Rattus norvegicus Mtch2 – Mitochondrial carrier 2 [A0A0G2K459]

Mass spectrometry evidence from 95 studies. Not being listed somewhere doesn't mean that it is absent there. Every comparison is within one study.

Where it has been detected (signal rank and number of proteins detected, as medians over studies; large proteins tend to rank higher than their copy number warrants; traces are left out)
spermatids	rank 110 of 4200 (1 study)
spermatocytes	rank 160 of 4300 (1 study)
testis	rank 260 of 4400 (2 studies, 200 to 310)
left ventricle	rank 300 of 5400 (1 study)
liver	rank 270 of 3500 (9 studies, middle half 220 to 420)
medial amygdala	rank 310 of 4500 (1 study)
atrial cardiomyocytes	rank 340 of 4400 (1 study)
primary hepatocytes	rank 240 of 2200 (1 study)
cultured neuronal cells	rank 410 of 6300 (1 study)
cerebral cortex	rank 340 of 3900 (1 study)
right atrium	rank 410 of 5700 (1 study)
PC12 cells	rank 330 of 3600 (1 study)
right ventricle	rank 410 of 5300 (1 study)
cerebellum molecular layer	rank 420 of 5100 (1 study)
heart	rank 340 of 3200 (10 studies, middle half 280 to 420)
left atrium	rank 470 of 5600 (1 study)
cerebellar white matter	rank 460 of 4900 (1 study)
INS-1 cells	rank 490 of 5000 (1 study)
kidney tubules	rank 550 of 5900 (1 study)
heart left ventricle	rank 420 of 3300 (5 studies, 200 to 1200)
Sertoli cells	rank 490 of 4400 (1 study)
biotube graft	rank 320 of 1600 (1 study)
nucleus accumbens	rank 650 of 5900 (2 studies, 600 to 700)
cochlea	rank 380 of 2000 (1 study)
submandibular gland	rank 590 of 4700 (1 study)
brain	rank 500 of 3300 (5 studies, 450 to 750)
neocortex	rank 510 of 3300 (1 study)
hippocampus	rank 600 of 4400 (9 studies, middle half 560 to 910)
kidney	rank 730 of 6200 (4 studies, 580 to 930)
NR8383 cells	rank 820 of 6000 (1 study)
glomerulus	rank 840 of 6200 (1 study)
cortical neurons	rank 630 of 3300 (2 studies, 200 to 1100)
trigeminal ganglion	rank 810 of 4800 (1 study)
astrocytes	rank 570 of 2200 (2 studies, 360 to 790)
spinal dorsal horn	rank 500 of 1700 (1 study)
C6 cells	rank 340 of 770 (1 study)
cardiac fibroblasts	rank 650 of 2800 (1 study)
bone marrow mesenchymal stromal cells	rank 1100 of 7300 (1 study)
INS-1E cells	rank 1000 of 6300 (2 studies, 400 to 1600)
medial prefrontal cortex	rank 880 of 4500 (1 study)
cardiomyocyte-neuron co-culture	rank 680 of 2500 (1 study)
tibialis anterior muscle	rank 350 of 640 (1 study)
prostate	rank 880 of 3900 (1 study)
oligodendrocyte precursor cells	rank 840 of 3400 (1 study)
skeletal muscle	rank 860 of 3400 (1 study)
frontal cortex	rank 1100 of 5800 (2 studies, 680 to 1600)
lung	rank 1300 of 7600 (2 studies, 1200 to 1400)
spinal cord	rank 1200 of 6700 (2 studies, 820 to 1700)
blood	rank 570 of 1400 (1 study)
plantaris muscle	rank 550 of 1100 (1 study)
cardiomyocytes	rank 1200 of 4000 (3 studies, 710 to 1400)
RCS cells	rank 1100 of 3400 (1 study)
colon	rank 790 of 1800 (1 study)
ependymal cells	rank 630 of 1100 (1 study)
primitive heart tube	rank 2000 of 7100 (1 study)
R28 cells	rank 1600 of 4200 (1 study)
heart primordium	rank 2100 of 7200 (1 study)
thymus	rank 1700 of 3800 (1 study)
neurointermediate lobe of pituitary	rank 2400 of 7400 (2 studies, 2100 to 2700)

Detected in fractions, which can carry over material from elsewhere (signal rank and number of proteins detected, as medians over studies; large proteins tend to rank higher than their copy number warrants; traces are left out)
INS-1E cells, nucleus	rank 89 of 9300 (1 study)
INS-1E cells, membranes	rank 250 of 9300 (1 study)
hippocampus, synaptosomes	rank 160 of 2100 (1 study)
frontal cortex, synaptosomes	rank 410 of 6700 (1 study)
liver, microsomes	rank 460 of 5400 (1 study)
striatum, membranes	rank 340 of 2400 (1 study)
heart, mitochondria	rank 230 of 790 (1 study)
right ventricle, mitochondria	rank 700 of 2500 (1 study)
L6 myoblasts, membranes	rank 1200 of 6200 (1 study)

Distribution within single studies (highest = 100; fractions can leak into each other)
left ventricle 100, right ventricle 62, right atrium 50, left atrium 47
testis 100, kidney 38, skeletal muscle 33, lung 18
fractions of INS-1E cells: nucleus 100, membranes 28, whole 15, cytoplasm 1

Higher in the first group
angiotumoroid (tumor cells plus microvascular fragments) vs tumor cell spheroid [angiotumoroids of primary rat breast tumor cells co-cultured with adipose-derived microvascular fragments in low-attachment culture vs spheroids of primary rat breast tumor cells grown in low-attachment culture]: 1.6-fold (n=4)
cryoapplication spinal cord injury site vs intact (15 h) [spinal cord of adult Sprague-Dawley rats]: 1.6-fold (n=2)

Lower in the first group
15 days vs day of myocardial infarction, untreated [heart tissue of rats]: 1.8-fold (n=3)
Tbx18 transduction vs GFP transduction [neonatal rat ventricular myocytes in culture]: 1.3-fold (n=5)

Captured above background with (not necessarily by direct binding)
AKAP2 immunoprecipitation vs control IgG [anti-AKAP2 immunoprecipitations from primary rat cardiac fibroblasts]: 2.6-fold (n=3)
Tent5a wild-type pull-down vs uninduced control pull-down [anti-HA pull-downs from rat INS-1E cells]: 8.9-fold (n=4)
catalytically inactive Tent5a M1 pull-down vs uninduced control pull-down [anti-HA pull-downs from rat INS-1E cells]: 16-fold (n=4)

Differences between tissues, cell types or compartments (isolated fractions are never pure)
synaptic vesicle fraction vs synaptosome fraction [Rattus norvegicus brain]: 59-fold lower (n=3)
cytoplasm vs total lysate [Rattus norvegicus INS-1E cells]: 100-fold lower (n=3)
nucleus vs total lysate [Rattus norvegicus INS-1E cells]: 6.5-fold higher (n=3)
kidney vs liver [Rattus norvegicus]: 1.6-fold lower (n=3)
tubules vs glomeruli, after ex vivo perifusion [Rattus norvegicus]: 2.3-fold higher (n=3)
left atrium vs left ventricle [heart tissue of rats]: 2.1-fold lower (n=3)
lung vs kidney [Rattus norvegicus]: 2.3-fold lower (n=4)
testis vs kidney [Rattus norvegicus]: 2.7-fold higher (n=4)